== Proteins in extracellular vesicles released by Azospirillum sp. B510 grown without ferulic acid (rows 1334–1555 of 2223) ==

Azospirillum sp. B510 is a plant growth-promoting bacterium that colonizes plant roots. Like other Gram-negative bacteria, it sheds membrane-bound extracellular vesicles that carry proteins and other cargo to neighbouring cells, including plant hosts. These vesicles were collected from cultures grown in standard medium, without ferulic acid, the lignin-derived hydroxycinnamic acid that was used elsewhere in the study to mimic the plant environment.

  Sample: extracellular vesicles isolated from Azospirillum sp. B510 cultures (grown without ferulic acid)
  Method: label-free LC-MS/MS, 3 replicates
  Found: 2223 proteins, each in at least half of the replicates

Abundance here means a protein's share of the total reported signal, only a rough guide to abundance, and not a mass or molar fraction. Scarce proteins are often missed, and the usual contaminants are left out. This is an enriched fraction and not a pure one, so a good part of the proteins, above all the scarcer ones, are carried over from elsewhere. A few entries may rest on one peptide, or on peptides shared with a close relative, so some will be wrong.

1334. AZL_d02910 – Twin-arginine translocation signal domain-containing protein [D3P638] — 13 ppm
1335. AZL_002990 – ATP-binding protein [D3NRA8] — 13 ppm
1336. SAMN02982917_2665 – Uncharacterized protein [A0A1X7FF35] — 13 ppm
1337. spoU – RNA methyltransferase [D3NW12] — 13 ppm
1338. AZL_a00420 – Two-component response regulator [D3NYU4] — 13 ppm
1339. TSO352_11525 – Phage-shock protein [A0A2U1VML1] — 12 ppm
1340. VY88_16230 – Aromatic amino acid aminotransferase [A0A0F2KUF1] — 12 ppm
1341. A6A40_09695 – Gamma-glutamyltranspeptidase [A0A160JGP5] — 12 ppm
1342. VY88_08475 – PTS fructose transporter subunit IIA [A0A0F2KXB3] — 12 ppm
1343. rpoZ – DNA-directed RNA polymerase subunit omega [D3NTT6] — 12 ppm
1344. E6C67_19730 – Flagellin [A0A4P7Z4Q9] — 12 ppm
1345. psd – Phosphatidylserine decarboxylase proenzyme [G7Z8T9] — 12 ppm
1346. DM194_20395 – Small-conductance mechanosensitive channel [A0A2U9SAY1] — 12 ppm
1347. AZL_013980 – Aldo-keto reductase yakc [D3NUF7] — 12 ppm
1348. AZL_005740 – Dienelactone hydrolase [D3NS33] — 12 ppm
1349. cat – Catalase [D3P3T0] — 12 ppm
1350. FZ942_06320 – Acyl-CoA thioesterase [A0A5A9GWA7] — 12 ppm
1351. AZL_017110 – TPR_21 domain-containing protein [D3NVC0] — 12 ppm
1352. sod2 – Superoxide dismutase [D3NUL5] — 12 ppm
1353. dusA – tRNA-dihydrouridine(20/20a) synthase [D3NT60] — 12 ppm
1354. algH – UPF0301 protein AZL_015420 [D3NUV1] — 12 ppm
1355. AZL_e00100 – Efflux transporter [D3P6S6] — 12 ppm
1356. SAMN02982994_1438 – Mutator family transposase [A0A1X7NPR0] — 12 ppm
1357. TSA6c_01480 – proton-translocating NAD(P)(+) transhydrogenase [A0A2U1WQH1] — 12 ppm
1358. AZL_a10100 – ABC_trans_aux domain-containing protein [D3P1L2] — 12 ppm
1359. AZL_000680 – Nucleotide-binding protein AZL_000680 [D3NQM7] — 12 ppm
1360. AZL_024420 – NUDIX hydrolase [D3NXF1] — 12 ppm
1361. AZL_008050 – Cobalt transporter [D3NSR4] — 12 ppm
1362. thrB – Homoserine kinase [D3NUU6] — 12 ppm
1363. AZL_006050 – Agenet-like domain-containing protein [D3NS64] — 12 ppm
1364. atoD – Acetate CoA-transferase alpha subunit [D3P5B0] — 12 ppm
1365. phoB – Phosphate regulon transcriptional regulatory protein PhoB [A0A5A9GTI8] — 12 ppm
1366. AZL_a09470 – Transcriptional regulator [D3P1E9] — 12 ppm
1367. AZL_c05290 – Tetratricopeptide TPR_2 repeat protein [D3P593] — 11 ppm
1368. AZL_025480 – Peptidoglycan hydrolase [D3NXQ7] — 11 ppm
1369. AZL_f01610 – TPR_REGION domain-containing protein [D3P8E2] — 11 ppm
1370. EJ913_06200 – 17kDa_Anti_2 domain-containing protein [A0A3S0XQ11] — 11 ppm
1371. AZL_f00280 – DUF1800 domain-containing protein [D3P809] — 11 ppm
1372. nadK – NAD kinase [D3NSE4] — 11 ppm
1373. murG – UDP-N-acetylglucosamine--N-acetylmuramyl-(pentapeptide) pyrophosphoryl-undecaprenol N-acetylglucosamine transferase [D3NWE1] — 11 ppm
1374. AZL_c05320 – DUF3102 domain-containing protein [D3P596] — 11 ppm
1375. AZL_d02310 – UPF0225 protein AZL_d02310 [D3P5X8] — 11 ppm
1376. trmFO – Methylenetetrahydrofolate--tRNA-(uracil-5-)-methyltransferase TrmFO [A0A2U1VE63] — 11 ppm
1377. cstA – Carbon starvation protein [D3NT40] — 11 ppm
1378. TSH64_00800 – NlpC/P60 domain-containing protein [A0A2U1XEL1] — 11 ppm
1379. AZL_016190 – Zinc metalloprotease [D3NV28] — 11 ppm
1380. AZL_016360 – Transcriptional regulator [D3NV45] — 11 ppm
1381. sp[11] — 11 ppm
1382. ccmE – Cytochrome c-type biogenesis protein CcmE [A0A418VWF2] — 11 ppm
1383. AZL_018410 – Chemotactic signal-response protein [D3NVQ0] — 11 ppm
1384. AZL_021130 – Protein [D3NWH2] — 11 ppm
1385. AZL_010190 – SmpA/OmlA domain protein [D3NTC8] — 11 ppm
1386. AZL_010370 – CRISPR-associated RAMP family protein [D3NTE6] — 11 ppm
1387. mlaD – Outer membrane lipid asymmetry maintenance protein MlaD [A0A5A9GVC7] — 11 ppm
1388. rplL – 50S ribosomal protein L7/L12 [A0A433JG14] — 11 ppm
1389. AZL_013170 – AAA domain-containing protein [D3NU76] — 11 ppm
1390. pdhR – Transcriptional regulator [D3NS62] — 11 ppm
1391. spoT – GTP pyrophosphokinase rsh [D3NTT7] — 11 ppm
1392. tsaD – tRNA N6-adenosine threonylcarbamoyltransferase [D3NRL4] — 11 ppm
1393. FZ942_28595 – Haloacid dehalogenase-like hydrolase [A0A5A9GCV6] — 11 ppm
1394. lolD – Lipoprotein-releasing system ATP-binding protein [D3NWI0] — 11 ppm
1395. AZL_002460 – TerC-like membrane protein [D3NR55] — 11 ppm
1396. AZL_a02250 – Acyl-CoA dehydrogenase [D3NZC7] — 11 ppm
1397. EJ913_07990 – DUF2267 domain-containing protein [A0A3S0V7N8] — 10 ppm
1398. trmU – tRNA-specific 2-thiouridylase MnmA [D3NW71] — 10 ppm
1399. dnaA – Chromosomal replication initiator protein DnaA [A0A1X7PYK1] — 10 ppm
1400. FZ983_15395 – FkbM family methyltransferase [A0A5A9FCU6] — 10 ppm
1401. AZL_026510 – TIGR03862 family flavoprotein [D3NY10] — 10 ppm
1402. AZL_010200 – Ubiquinol-cytochrome C reductase complex chaperone CBP [D3NTC9] — 10 ppm
1403. folP – Dihydropteroate synthase [D3P740] — 10 ppm
1404. AZL_a09290 – Transcriptional regulator [D3P1D1] — 10 ppm
1405. secE – Protein translocase subunit SecE [A0A160JDD5] — 10 ppm
1406. BN554_01054 – Cadmium-translocating P-type ATPase [R6IQS8] — 10 ppm
1407. mazG – Nucleoside-triphosphate pyrophosphatase [D3P477] — 10 ppm
1408. AZL_017260 – HTH tetR-type domain-containing protein [D3NVD5] — 10 ppm
1409. D3877_27845 – 6,7-dimethyl-8-ribityllumazine synthase [A0A418VN11] — 10 ppm
1410. cobI – Precorrin-2 C20-methyltransferase [D3P678] — 10 ppm
1411. AZL_024780 – Chemotaxis protein [D3NXI7] — 10 ppm
1412. DEW08_28730 – Purine nucleoside phosphorylase [A0A2S2D0J6] — 10 ppm
1413. AZL_e01990 – DUF2336 domain-containing protein [D3P7B5] — 10 ppm
1414. cbpA – Curved DNA-binding protein [D3NTA2] — 10 ppm
1415. TSO221_21250 – Acetyl-CoA acetyltransferase [A0A2U1VZR2] — 10 ppm
1416. AZL_002980 – Lipoprotein [D3NRA7] — 10 ppm
1417. FZ983_09475 – Carbon monoxide dehydrogenase subunit G [A0A5A9FJA9] — 9.9 ppm
1418. AZL_001070 – OstA-like_N domain-containing protein [D3NQR6] — 9.9 ppm
1419. maf – Nucleoside triphosphate pyrophosphatase [D3NQG1] — 9.8 ppm
1420. AZL_023590 – DUF3150 domain-containing protein [D3NX68] — 9.8 ppm
1421. AZL_b01530 – Cytochrome P450 [D3P1Z6] — 9.8 ppm
1422. AZL_019720 – Inner membrane protein YccF [D3NW31] — 9.8 ppm
1423. AZL_b00660 – Carbonic anhydrase/acetyltransferase [D3P3J0] — 9.8 ppm
1424. sp[10] — 9.7 ppm
1425. AZL_e01610 – Corrinoid adenosyltransferase [D3P777] — 9.7 ppm
1426. AZL_b02100 – Acyl-CoA dehydrogenase-like [D3P253] — 9.6 ppm
1427. ftsH – ATP-dependent zinc metalloprotease FtsH [A0A1X7Q2X7] — 9.6 ppm
1428. SAMN02982994_2235 – Flagellar basal body protein [A0A1X7P5N9] — 9.6 ppm
1429. dnaG – DNA primase [D3NTG6] — 9.4 ppm
1430. VY88_05730 – 2-hydroxyacid dehydrogenase [A0A0F2L162] — 9.4 ppm
1431. groEL – Chaperonin GroEL [A0A2U1VZ87] — 9.4 ppm
1432. AZL_e02040 – FIC domain-containing protein [D3P7C0] — 9.4 ppm
1433. flgH – Flagellar L-ring protein [A0A4P7YL86] — 9.3 ppm
1434. AZL_024880 – DEAD-box ATP-dependent RNA helicase [D3NXJ7] — 9.3 ppm
1435. AZL_011160 – Glycosyltransferase [D3NTM5] — 9.2 ppm
1436. AZL_025450 – Phage_lysozyme2 domain-containing protein [D3NXQ4] — 9.2 ppm
1437. purE – N5-carboxyaminoimidazole ribonucleotide mutase [D3NVF5] — 9.2 ppm
1438. lipB – Octanoyltransferase [D3NRQ7] — 9.2 ppm
1439. sp[12] — 9.2 ppm
1440. fabZ – 3-hydroxyacyl-[acyl-carrier-protein] dehydratase FabZ [D3NV25] — 9.2 ppm
1441. moeB – Molybdopterin biosynthesis protein [D3NRH9] — 9.2 ppm
1442. AZL_004950 – Putative periplasmic binding protein [D3NRV4] — 9.1 ppm
1443. cyt1 – Ubiquinol-cytochrome C reductase cytochrome C1 subunit [D3P547] — 9.1 ppm
1444. AZL_010720 – EH domain-containing protein 1 [D3NTI1] — 9 ppm
1445. CRT60_18125 – Biotin transporter [A0A2B8BBF9] — 9 ppm
1446. FZ983_29625 – Flagellin [A0A5A9EVM9] — 8.9 ppm
1447. VY88_03140 – Transposase [A0A0F2KZZ7] — 8.9 ppm
1448. scoB – 3-oxoacid CoA-transferase subunit B [D3P5B1] — 8.9 ppm
1449. birA – biotin--[biotin carboxyl-carrier protein] ligase [D3NWJ3] — 8.9 ppm
1450. SAMN02982917_4350 – Outer membrane protein, adhesin transport system [A0A1X7GUI6] — 8.8 ppm
1451. E6C67_32815 – CvpA family protein [A0A4P7ZA48] — 8.8 ppm
1452. FZ942_01000 – RNA methyltransferase [A0A5A9GVG8] — 8.7 ppm
1453. FHW79_002804 – Iron complex outermembrane receptor protein [A0A839VVF1] — 8.7 ppm
1454. dpyS – Dihydropyrimidinase [D3P5M3] — 8.7 ppm
1455. vanA – Vanillate monooxygenase [D3P4T5] — 8.7 ppm
1456. AZL_a03720 – Peptide/nickel transport system ATP-binding protein [D3NZS4] — 8.6 ppm
1457. AZL_012430 – Iron(III) transport system substrate-binding protein [D3NU02] — 8.6 ppm
1458. AZL_000770 – DnaJ-like molecular chaperone [D3NQN6] — 8.6 ppm
1459. AZL_e02510 – Intracellular sulfur oxidation DsrE/DsrF family protein [D3P7G7] — 8.5 ppm
1460. gpsA – Glycerol-3-phosphate dehydrogenase [D3NRL5] — 8.5 ppm
1461. DS837_18170 – SDR family NAD(P)-dependent oxidoreductase [A0A6L3AYZ5] — 8.5 ppm
1462. rpoN – RNA polymerase sigma-54 factor [D3NQR8] — 8.5 ppm
1463. AZL_017770 – Type VI secretion system baseplate subunit TssK [D3NVI6] — 8.5 ppm
1464. AZL_b04270 – Transcriptional regulator [D3P2S0] — 8.5 ppm
1465. VY88_19405 – Cyclohexadienyl dehydrogenase [A0A0F2KTJ0] — 8.4 ppm
1466. gntR – Transcriptional regulator [D3P514] — 8.4 ppm
1467. sp[9] — 8.4 ppm
1468. mtnS – Methylthioribose-1-phosphate isomerase [D3NR13] — 8.4 ppm
1469. AZL_001980 – LapA_dom domain-containing protein [D3NR07] — 8.4 ppm
1470. AZL_b05730 – YcjX family protein [D3P366] — 8.4 ppm
1471. sdhC – Succinate dehydrogenase cytochrome b556 subunit [G7Z6C1] — 8.4 ppm
1472. AZL_013800 – NADH dehydrogenase [ubiquinone] iron-sulfur protein 4 [D3NUD9] — 8.3 ppm
1473. cobL – Precorrin-6Y C5,15-methyltransferase [D3P681] — 8.3 ppm
1474. AZL_015020 – HAD-superfamily hydrolase [D3NUR1] — 8.3 ppm
1475. AZL_014600 – Phytoene synthase [D3NUL9] — 8.2 ppm
1476. VY88_27145 – Lipoprotein [A0A0F2KQH5] — 8.2 ppm
1477. CRT60_14675 – Chromosome partitioning protein [A0A2B8BF82] — 8.2 ppm
1478. SAMN05880556_1011032 – Malate dehydrogenase (Oxaloacetate-decarboxylating)(NADP+) [A0A239AYY6] — 8.2 ppm
1479. AZL_014550 – Valyl-tRNA synthetase [D3NUL4] — 8.2 ppm
1480. rlpA – Endolytic peptidoglycan transglycosylase RlpA [D3NVM3] — 8.2 ppm
1481. tlyC – Hemolysin [D3NZK2] — 8.1 ppm
1482. xseA – Exodeoxyribonuclease 7 large subunit [D3NW45] — 8.1 ppm
1483. AZL_012450 – ATP-binding cassette subfamily B [D3NU04] — 8.1 ppm
1484. metQ – Lipoprotein [D3P6A1] — 8 ppm
1485. ubiX – Flavin prenyltransferase UbiX [D3NVE7] — 8 ppm
1486. A6A40_14280 – Ribonuclease J [A0A160JIG3] — 7.9 ppm
1487. DEW08_01870 – Parvulin-like PPIase [A0A2S2CKQ1] — 7.9 ppm
1488. AZL_010650 – PilZ domain-containing protein [D3NTH4] — 7.9 ppm
1489. FBZ82_103550 – ATP-dependent helicase/nuclease subunit B [A0A560BG80] — 7.9 ppm
1490. AZL_a03710 – Peptide/nickel transport system ATP-binding protein [D3NZS3] — 7.9 ppm
1491. AZL_006800 – histidine kinase [D3NSD9] — 7.9 ppm
1492. TSH20_27725 – Alcohol dehydrogenase [A0A2U1WYL4] — 7.8 ppm
1493. SAMN02982994_6774 – Aromatic-amino-acid transaminase [A0A1X7QE53] — 7.8 ppm
1494. cbiF – Precorrin-4 C11-methyltransferase [D3P683] — 7.8 ppm
1495. AZL_e02820 – Lipid-A-disaccharide synthase [D3P7J8] — 7.8 ppm
1496. AZL_a08130 – Peptide/nickel transport system substrate-binding protein [D3P115] — 7.7 ppm
1497. tdo2 – Tryptophan 2,3-dioxygenase [D3P4C6] — 7.7 ppm
1498. FH063_002188 – Macro domain-containing protein [A0A5B0KQH9] — 7.7 ppm
1499. AZOLI_2906 – NAD(P)-bd_dom domain-containing protein [G7Z6M3] — 7.7 ppm
1500. A6A40_02935 – Class II glutamine amidotransferase [A0A160JDV8] — 7.7 ppm
1501. AZL_003650 – Transcriptional regulator [D3NRH4] — 7.6 ppm
1502. msrP – Protein-methionine-sulfoxide reductase catalytic subunit MsrP [A0A0F2KSV1] — 7.6 ppm
1503. TSO221_04975 – Pyruvate dehydrogenase E1 component subunit beta [A0A2U1WTJ9] — 7.6 ppm
1504. FH063_000801 – Threonine synthase [A0A5B0L2Q8] — 7.6 ppm
1505. soj – Chromosome partitioning protein [D3P3E8] — 7.6 ppm
1506. AZL_002500 – SH3b domain-containing protein [D3NR59] — 7.6 ppm
1507. FBZ82_101792 – DNA-binding NtrC family response regulator [A0A560BQ80] — 7.6 ppm
1508. D3877_08720 – ISAzo13 family transposase [A0A418W3R3] — 7.5 ppm
1509. ligA – DNA ligase [A0A2U1WQU9] — 7.5 ppm
1510. AZL_021600 – FHA domain-containing protein [D3NWL9] — 7.5 ppm
1511. HUE56_01740 – SDR family oxidoreductase [A0A6N1AFU3] — 7.5 ppm
1512. potA – Spermidine/putrescine import ATP-binding protein PotA [A0A418VM65] — 7.4 ppm
1513. cobB – NAD-dependent protein deacylase [D3NQQ1] — 7.4 ppm
1514. FZ029_05555 – DUF4132 domain-containing protein [A0A5A9FF40] — 7.4 ppm
1515. AZL_023730 – Transcriptional regulator [D3NX82] — 7.4 ppm
1516. E6C72_16120 – ABC transporter substrate-binding protein [A0A4P7YNF9] — 7.4 ppm
1517. AZL_a08560 – Transcriptional regulator [D3P158] — 7.3 ppm
1518. E6C67_22590 – Extracytoplasmic solute receptor protein [A0A4P7Z7E2] — 7.3 ppm
1519. rsfS – Ribosomal silencing factor RsfS [A0A2B8B6D0] — 7.3 ppm
1520. AZL_023410 – Two-component response regulator [D3NX50] — 7.3 ppm
1521. SAMN02982994_2593 – Glycosyl hydrolases family 16 [A0A1X7P8T8] — 7.3 ppm
1522. CRT60_14950 – Diaminopropionate ammonia-lyase [A0A2B8B674] — 7.3 ppm
1523. AZL_a06600 – N-acylneuraminate-9-phosphate synthase [D3P0L2] — 7.3 ppm
1524. AZL_014140 – Methyltransferase [D3NUH3] — 7.3 ppm
1525. E6C72_13260 – ABC transporter ATP-binding protein [A0A4P7YLV2] — 7.3 ppm
1526. AZL_c04460 – Membrane autotransporter barrel domain protein [D3P510] — 7.2 ppm
1527. E6C67_29405 – Zinc-type alcohol dehydrogenase-like protein [A0A4P7Z8U1] — 7.2 ppm
1528. AZL_014750 – DUF58 domain-containing protein [D3NUN4] — 7.2 ppm
1529. lepB – Signal peptidase I [D3NTU0] — 7.2 ppm
1530. AZL_a08860 – Aromatic-ring-hydroxylating dioxygenase, alpha subunit [D3P188] — 7.1 ppm
1531. AZL_002960 – Oxygen sensor diguanylate cyclase/c-di-GMP phosphodiesterase [D3NRA5] — 7.1 ppm
1532. E6C72_16000 – Alpha/beta hydrolase [A0A4P7YNL5] — 7.1 ppm
1533. AZL_d02940 – Serine/threonine protein kinase [D3P641] — 7.1 ppm
1534. rfaC – Heptosyltransferase I [D3P5C3] — 7.1 ppm
1535. AZL_a00850 – Monooxygenase [D3NYY7] — 7.1 ppm
1536. AZL_a05210 – Beta-propeller repeat-containing protein [D3P073] — 7 ppm
1537. plsX – Phosphate acyltransferase [D3NTD2] — 7 ppm
1538. AZL_a00290 – Outer membrane lipoprotein [D3NYT1] — 7 ppm
1539. D3877_20725 – Dienelactone hydrolase family protein [A0A418VRY4] — 7 ppm
1540. SAMN02982917_4413 – DNA-binding transcriptional regulator, MarR family [A0A1X7GV87] — 7 ppm
1541. E6C67_27930 – MucR family transcriptional regulator [A0A4P7Z9M7] — 7 ppm
1542. AZL_d05000 – SpoVT-AbrB domain-containing protein [D3P6P7] — 7 ppm
1543. D3868_19070 – Flagellin [A0A0P0EEB9] — 7 ppm
1544. CRT60_22880 – MFS transporter [A0A2B8B4A6] — 6.9 ppm
1545. AZL_f01650 – DUF5672 domain-containing protein [D3P8E6] — 6.9 ppm
1546. AZL_c00140 – Transglycosylase SLT family protein [D3P3S8] — 6.9 ppm
1547. TSH64_15955 – TRAP transporter large permease protein [A0A2U1XL22] — 6.9 ppm
1548. FZ983_21410 – Polysaccharide export protein [A0A5A9F604] — 6.9 ppm
1549. AZL_007360 – Extradiol aromatic ring-opening dioxygenase [D3NSJ5] — 6.8 ppm
1550. AZL_a10430 – MipA/OmpV family protein [D3P1P5] — 6.7 ppm
1551. AZL_c04070 – Lipoprotein [D3P4X1] — 6.7 ppm
1552. AZL_023060 – Prolyl-tRNA synthetase associated region [D3NX15] — 6.7 ppm
1553. sp[20] — 6.7 ppm
1554. CHT98_24110 – Molybdopterin molybdenumtransferase [A0A235H7C7] — 6.6 ppm
1555. AZL_c01180 – Universal stress protein [D3P432] — 6.6 ppm